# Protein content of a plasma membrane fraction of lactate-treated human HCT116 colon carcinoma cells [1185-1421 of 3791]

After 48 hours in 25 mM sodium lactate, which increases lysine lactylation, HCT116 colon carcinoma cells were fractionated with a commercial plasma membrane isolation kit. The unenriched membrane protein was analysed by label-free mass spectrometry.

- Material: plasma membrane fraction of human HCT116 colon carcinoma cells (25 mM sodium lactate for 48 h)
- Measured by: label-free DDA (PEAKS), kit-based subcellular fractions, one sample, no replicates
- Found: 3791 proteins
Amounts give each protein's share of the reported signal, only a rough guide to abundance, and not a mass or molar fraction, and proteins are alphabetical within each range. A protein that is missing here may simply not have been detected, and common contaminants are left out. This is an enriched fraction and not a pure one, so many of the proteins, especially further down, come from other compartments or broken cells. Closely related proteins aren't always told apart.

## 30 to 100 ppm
gene	protein	annotated_in
ABCB6	ATP-binding cassette sub-family B member 6	cell membrane and mitochondrion
ACOT7	Cytosolic acyl coenzyme A thioester hydrolase	cytoplasm and cytosol
AGK	Acylglycerol kinase, mitochondrial	mitochondrion
AIMP1	Aminoacyl tRNA synthase complex-interacting multifunctional protein 1	nucleus and cytoplasm
AIP	AH receptor-interacting protein	cytoplasm
AK2	Adenylate kinase 2, mitochondrial	mitochondrion
AKR1A1	Aldo-keto reductase family 1 member A1	cytoplasm and cytosol
ALDH1A3	Retinaldehyde dehydrogenase 3	cytoplasm
ALDH7A1	Alpha-aminoadipic semialdehyde dehydrogenase	cytoplasm and cytosol
ANO6	Anoctamin-6	cell membrane
ANP32E	Acidic leucine-rich nuclear phosphoprotein 32 family member E	cytoplasm and nucleus
AP1M1	AP-1 complex subunit mu-1	Golgi and cytoplasmic vesicle
ARL1	ADP-ribosylation factor-like protein 1	Golgi and membrane
ARPC3	Actin-related protein 2/3 complex subunit 3	cytoplasm and cytoskeleton
ARPC4	Actin-related protein 2/3 complex subunit 4	cytoplasm and cytoskeleton
ATP11A	Phospholipid-transporting ATPase IH	cell membrane and early endosome
ATP13A1	Endoplasmic reticulum transmembrane helix translocase	endoplasmic reticulum
ATP6AP1	V-type proton ATPase subunit S1	endoplasmic reticulum and cytoplasmic vesicle
ATXN10	Ataxin-10	cytoplasm and perinuclear region
ATXN2L	Ataxin-2-like protein	membrane and cytoplasm
BCCIP	BRCA2 and CDKN1A-interacting protein	nucleus and cytoplasm
CAPZA2	F-actin-capping protein subunit alpha-2	
CBX3	Chromobox protein homolog 3	nucleus
CCDC124	Coiled-coil domain-containing protein 124	cytoplasm and cytoskeleton
CD2AP	CD2-associated protein	cytoplasm and cytoskeleton
CD40	Tumor necrosis factor receptor superfamily member 5	cell membrane and secreted
CDC42SE2	CDC42 small effector protein 2	cytoplasm and cytoskeleton
CDK5RAP3	CDK5 regulatory subunit-associated protein 3	endoplasmic reticulum and cytoplasm
CHCHD3	MICOS complex subunit MIC19	mitochondrion and cytoplasm
CHMP5	Charged multivesicular body protein 5	cytoplasm and cytosol
CHP1	Calcineurin B homologous protein 1	nucleus and cytoplasm
CLDN4	Claudin-4	cell junction and tight junction
CLDND1	Claudin domain-containing protein 1	cell junction and tight junction
CLTB	Clathrin light chain B	cytoplasmic vesicle membrane and membrane
CNBP	CCHC-type zinc finger nucleic acid binding protein	nucleus and cytoplasm
CNN3	Calponin-3	
CNOT1	CCR4-NOT transcription complex subunit 1	cytoplasm and p-body
CNPY3	Protein canopy homolog 3	endoplasmic reticulum
COL18A1	Collagen alpha-1(XVIII) chain	secreted and extracellular space
CPNE1	Copine-1	nucleus and cytoplasm
CPNE7	Copine-7	cytoplasm and nucleus
CPVL	Probable serine carboxypeptidase CPVL	
CSNK2A1	Casein kinase II subunit alpha	nucleus
CSNK2A3	Casein kinase II subunit alpha 3	
CSRP1	Cysteine and glycine-rich protein 1	nucleus
CYFIP1	Cytoplasmic FMR1-interacting protein 1	cytoplasm and perinuclear region
DAP3	Small ribosomal subunit protein mS29	mitochondrion
DAZAP1	DAZ-associated protein 1	cytoplasm and nucleus
DCTN1	Dynactin subunit 1	cytoplasm and cytoskeleton
DCTN2	Dynactin subunit 2	cytoplasm and cytoskeleton
DCUN1D3	DCN1-like protein 3	cell membrane and cytoplasm
DDT	D-dopachrome decarboxylase	cytoplasm
DDX39A	ATP-dependent RNA helicase DDX39A	nucleus and cytoplasm
DERL1	Derlin-1	endoplasmic reticulum
DHX29	ATP-dependent RNA helicase DHX29	cytoplasm
DMD	Dystrophin	cell membrane and sarcolemma
DNAJC13	DnaJ homolog subfamily C member 13	early endosome and early endosome membrane
DPYSL2	Dihydropyrimidinase-related protein 2	cytoplasm and cytosol
DYNLL1	Dynein light chain 1, cytoplasmic	cytoplasm and cytoskeleton
DYNLL2	Dynein light chain 2, cytoplasmic	cytoplasm and cytoskeleton
ECI2	Enoyl-CoA delta isomerase 2	mitochondrion and peroxisome
EDC4	Enhancer of mRNA-decapping protein 4	cytoplasm and p-body
EFR3A	Protein EFR3 homolog A	cell membrane and cytoplasm
EIF3K	Eukaryotic translation initiation factor 3 subunit K	nucleus and cytoplasm
EIF4G2	Eukaryotic translation initiation factor 4 gamma 2	
ELOC	Elongin-C	nucleus
EMC1	ER membrane protein complex subunit 1	endoplasmic reticulum
ENDOD1	Endonuclease domain-containing 1 protein	secreted
EPHB4	Ephrin type-B receptor 4	cell membrane
EREG	Proepiregulin	secreted and extracellular space
ERICH5	Glutamate-rich protein 5	
ERLIN1	Erlin-1	endoplasmic reticulum
ERLIN2	Erlin-2	endoplasmic reticulum
ETFA	Electron transfer flavoprotein subunit alpha, mitochondrial	mitochondrion
ETFB	Electron transfer flavoprotein subunit beta	mitochondrion
FAM162A	Protein FAM162A	mitochondrion
FKBP2	Peptidyl-prolyl cis-trans isomerase FKBP2	endoplasmic reticulum
FRMD8	FERM domain-containing protein 8	cytoplasm and cytosol
FUBP1	Far upstream element-binding protein 1	nucleus
FUBP3	Far upstream element-binding protein 3	nucleus
FUCA2	Plasma alpha-L-fucosidase	secreted
GDI1	Rab GDP dissociation inhibitor alpha	cytoplasm and Golgi
GET3	ATPase GET3	cytoplasm and endoplasmic reticulum
GLA	Alpha-galactosidase A	lysosome
GLRX3	Glutaredoxin-3	cytoplasm and cytosol
GSTO1	Glutathione S-transferase omega-1	cytoplasm and cytosol
HDAC1	Histone deacetylase 1	nucleus
HDGF	Hepatoma-derived growth factor	nucleus and cytoplasm
HGS	Hepatocyte growth factor-regulated tyrosine kinase substrate	cytoplasm and early endosome membrane
HINT1	Adenosine 5'-monophosphoramidase HINT1	cytoplasm and nucleus
IDH3B	Isocitrate dehydrogenase [NAD] subunit beta, mitochondrial	mitochondrion
IGSF3	Immunoglobulin superfamily member 3	membrane
ITM2C	Integral membrane protein 2C	lysosome and cell membrane
JPT1	Jupiter microtubule associated homolog 1	nucleus and cytoplasm
KDELR2	ER lumen protein-retaining receptor 2	endoplasmic reticulum and Golgi
KPNA2	Importin subunit alpha-1	cytoplasm and nucleus
KPNA3	Importin subunit alpha-4	cytoplasm and nucleus
L1CAM	Neural cell adhesion molecule L1	cell membrane and cell projection
LAMB1	Laminin subunit beta-1	secreted and extracellular space
LAMC1	Laminin subunit gamma-1	secreted and extracellular space
LAMTOR4	Ragulator complex protein LAMTOR4	lysosome
LANCL1	Glutathione S-transferase LANCL1	cytoplasm and cell membrane
LITAF	Lipopolysaccharide-induced tumor necrosis factor-alpha factor	cytoplasm and nucleus
LNPEP	Leucyl-cystinyl aminopeptidase	cell membrane and secreted
LRRC8A	Volume-regulated anion channel subunit LRRC8A	cell membrane and lysosome
LSS	Lanosterol synthase	endoplasmic reticulum
LUC7L2	Putative RNA-binding protein Luc7-like 2	nucleus and nucleoplasm
MACROH2A1	Core histone macro-H2A.1	nucleus and chromosome
MAGI1	Membrane-associated guanylate kinase, WW and PDZ domain-containing protein 1	cell junction and tight junction
MAPRE1	Microtubule-associated protein RP/EB family member 1	cytoplasm and cytoskeleton
MAT2A	S-adenosylmethionine synthase isoform type-2	
MAVS	Mitochondrial antiviral-signaling protein	mitochondrion and peroxisome
MESD	LRP chaperone MESD	endoplasmic reticulum
METAP1	Methionine aminopeptidase 1	cytoplasm
MFGE8	Lactadherin	membrane and secreted
MRPS18B	Small ribosomal subunit protein mS40	mitochondrion
MRPS31	Small ribosomal subunit protein mS31	mitochondrion
MRPS34	Small ribosomal subunit protein mS34	mitochondrion
MRTO4	mRNA turnover protein 4 homolog	nucleus and nucleolus
MSLN	Mesothelin	cell membrane and Golgi
MSMO1	Methylsterol monooxygenase 1	endoplasmic reticulum
MT-ATP6	ATP synthase F(0) complex subunit a	mitochondrion
MTX2	Metaxin-2	mitochondrion
MYH13	Myosin-13	cytoplasm and myofibril
NAPA	Alpha-soluble NSF attachment protein	cell membrane
NAT10	RNA cytidine acetyltransferase	nucleus and nucleolus
NDUFA10	NADH dehydrogenase [ubiquinone] 1 alpha subcomplex subunit 10, mitochondrial	mitochondrion
NDUFA5	NADH dehydrogenase [ubiquinone] 1 alpha subcomplex subunit 5	mitochondrion
NDUFA9	NADH dehydrogenase [ubiquinone] 1 alpha subcomplex subunit 9, mitochondrial	mitochondrion
NDUFB10	NADH dehydrogenase [ubiquinone] 1 beta subcomplex subunit 10	mitochondrion
NECTIN3	Nectin-3	cell membrane and postsynaptic cell membrane
NMT1	Glycylpeptide N-tetradecanoyltransferase 1	cytoplasm and cytosol
NOP2	28S rRNA (cytosine(4447)-C(5))-methyltransferase	nucleus and nucleolus
OCLN	Occludin	cell membrane and cell junction
OLA1	Obg-like ATPase 1	cytoplasm and nucleus
OS9	Protein OS-9	endoplasmic reticulum
P0DOX5	Immunoglobulin gamma-1 heavy chain	secreted and cell membrane
PAK2	Serine/threonine-protein kinase PAK 2	cytoplasm and nucleus
PALM2AKAP2	PALM2-AKAP2 fusion protein	apical cell membrane
PANX1	Pannexin-1	cell membrane and endoplasmic reticulum
PCMT1	Protein-L-isoaspartate(D-aspartate) O-methyltransferase	cytoplasm and cytosol
PDP1	[Pyruvate dehydrogenase [acetyl-transferring]]-phosphatase 1, mitochondrial	mitochondrion
PFDN2	Prefoldin subunit 2	nucleus and cytoplasm
PFKM	ATP-dependent 6-phosphofructokinase, muscle type	cytoplasm
PGK2	Phosphoglycerate kinase 2	cytoplasm
PKP2	Plakophilin-2	nucleus and cell junction
PLAUR	Urokinase plasminogen activator surface receptor	cell membrane and cell projection
PLCD1	1-phosphatidylinositol 4,5-bisphosphate phosphodiesterase delta-1	
PLD2	Phospholipase D2	cell membrane
PNP	Purine nucleoside phosphorylase	cytoplasm
PNPLA6	Patatin-like phospholipase domain-containing protein 6	endoplasmic reticulum
POLR1C	DNA-directed RNA polymerases I and III subunit RPAC1	nucleus and nucleolus
PPL	Periplakin	cell junction and desmosome
PPP1R9B	Neurabin-2	cytoplasm and cytoskeleton
PRKCA	Protein kinase C alpha type	cytoplasm and cell membrane
PRMT5	Protein arginine N-methyltransferase 5	cytoplasm and nucleus
PSMA3	Proteasome subunit alpha type-3	cytoplasm and nucleus
PSMB7	Proteasome subunit beta type-7	cytoplasm and nucleus
PSMD12	26S proteasome non-ATPase regulatory subunit 12	
PSMD6	26S proteasome non-ATPase regulatory subunit 6	
PSME3	Proteasome activator complex subunit 3	nucleus and cytoplasm
PTGES2	Prostaglandin E synthase 2	Golgi and cytoplasm
PTP4A1	Protein tyrosine phosphatase type IVA 1	cell membrane and early endosome
PTPN1	Tyrosine-protein phosphatase non-receptor type 1	endoplasmic reticulum
PYGL	Glycogen phosphorylase, liver form	cytoplasm and cytosol
RAB11B	Ras-related protein Rab-11B	recycling endosome membrane and cytoplasmic vesicle
RAB8A	Ras-related protein Rab-8A	cell membrane and Golgi
RAVER1	Ribonucleoprotein PTB-binding 1	nucleus and cytoplasm
RBBP7	Histone-binding protein RBBP7	nucleus
REEP5	Receptor expression-enhancing protein 5	endoplasmic reticulum and sarcoplasmic reticulum membrane
REEP6	Receptor expression-enhancing protein 6	endoplasmic reticulum and cytoplasmic vesicle
RNGTT	mRNA-capping enzyme	nucleus
RPA2	Replication protein A 32 kDa subunit	nucleus and pml body
RPS27	Small ribosomal subunit protein eS27	cytoplasm and nucleus
RPS29	Small ribosomal subunit protein uS14	cytoplasm and cytosol
RSU1	Ras suppressor protein 1	
RTN3	Reticulon-3	endoplasmic reticulum and Golgi
SACM1L	Phosphatidylinositol-3-phosphatase SAC1	endoplasmic reticulum and Golgi
SDF2	Stromal cell-derived factor 2	secreted
SEPTIN8	Septin-8	cytoplasm and cytoskeleton
SIAE	Sialate O-acetylesterase	lysosome and cytoplasm
SLC25A24	Mitochondrial adenyl nucleotide antiporter SLC25A24	mitochondrion
SLC25A4	ADP/ATP translocase 1	mitochondrion and membrane
SLC38A5	Sodium-coupled neutral amino acid transporter 5	cell membrane
SLC39A14	Metal cation symporter ZIP14	cell membrane and apical cell membrane
SNRPD1	Small nuclear ribonucleoprotein Sm D1	cytoplasm and cytosol
SNRPF	Small nuclear ribonucleoprotein F	cytoplasm and cytosol
SPCS1	Signal peptidase complex subunit 1	endoplasmic reticulum
SPCS3	Signal peptidase complex subunit 3	endoplasmic reticulum
SPRY4	Protein sprouty homolog 4	cytoplasm and cell projection
SPTLC2	Serine palmitoyltransferase 2	endoplasmic reticulum
SQLE	Squalene monooxygenase	microsome membrane and endoplasmic reticulum
SQOR	Sulfide:quinone oxidoreductase, mitochondrial	mitochondrion
SRPRA	Signal recognition particle receptor subunit alpha	endoplasmic reticulum
SRSF7	Serine/arginine-rich splicing factor 7	nucleus and cytoplasm
STAM	Signal transducing adapter molecule 1	cytoplasm and early endosome membrane
STK24	Serine/threonine-protein kinase 24	cytoplasm and nucleus
STX12	Syntaxin-12	endosome membrane and Golgi
STX4	Syntaxin-4	cell membrane and cell projection
SUMF2	Inactive C-alpha-formylglycine-generating enzyme 2	endoplasmic reticulum
SUMO2	Small ubiquitin-related modifier 2	nucleus and pml body
SUMO3	Small ubiquitin-related modifier 3	cytoplasm and nucleus
SUSD2	Sushi domain-containing protein 2	cell membrane
TBC1D10B	TBC1 domain family member 10B	cytoplasm and cell membrane
TBRG4	FAST kinase domain-containing protein 4	mitochondrion
TCF25	Ribosome quality control complex subunit TCF25	nucleus and cytoplasm
TCOF1	Treacle protein	nucleus and nucleolus
TFAM	Transcription factor A, mitochondrial	mitochondrion
TIMM44	Mitochondrial import inner membrane translocase subunit TIM44	mitochondrion
TIMM50	Mitochondrial import inner membrane translocase subunit TIM50	mitochondrion and nucleus
TMBIM1	Protein lifeguard 3	membrane and lysosome
TMEM87A	Transmembrane protein 87A	cell membrane and Golgi
TMSB4X	Thymosin beta-4	cytoplasm and cytoskeleton
TNIK	TRAF2 and NCK-interacting protein kinase	nucleus and cytoplasm
TOMM6	Mitochondrial import receptor subunit TOM6 homolog	mitochondrion
TOR1AIP2	Torsin-1A-interacting protein 2, isoform IFRG15	
TRIP6	Thyroid receptor-interacting protein 6	cytoplasm and cytoskeleton
TRMT10C	tRNA methyltransferase 10 homolog C	mitochondrion
TSN	Translin	cytoplasm and nucleus
TSPAN14	Tetraspanin-14	cell membrane
TTYH3	Protein tweety homolog 3	cell membrane
UBE2D2	Ubiquitin-conjugating enzyme E2 D2	
UBE2D3	Ubiquitin-conjugating enzyme E2 D3	cell membrane and endosome membrane
UBE2K	Ubiquitin-conjugating enzyme E2 K	cytoplasm
UBE2L3	Ubiquitin-conjugating enzyme E2 L3	nucleus and cytoplasm
UBTD2	Ubiquitin domain-containing protein 2	cytoplasm
UBTF	Nucleolar transcription factor 1	nucleus and nucleolus
UBXN4	UBX domain-containing protein 4	endoplasmic reticulum and nucleus
UFL1	E3 UFM1-protein ligase 1	endoplasmic reticulum and cytoplasm
UQCR10	Cytochrome b-c1 complex subunit 9	mitochondrion
USP10	Ubiquitin carboxyl-terminal hydrolase 10	cytoplasm and nucleus
VMP1	Vacuole membrane protein 1	endoplasmic reticulum and cell membrane
VPS26A	Vacuolar protein sorting-associated protein 26A	cytoplasm and endosome membrane
WASF2	Actin-binding protein WASF2	cytoplasm and cytoskeleton
WLS	Protein wntless homolog	Golgi and cytoplasmic vesicle membrane
ZC3H15	Zinc finger CCCH domain-containing protein 15	cytoplasm and nucleus
ZDHHC5	Palmitoyltransferase ZDHHC5	cell membrane and synapse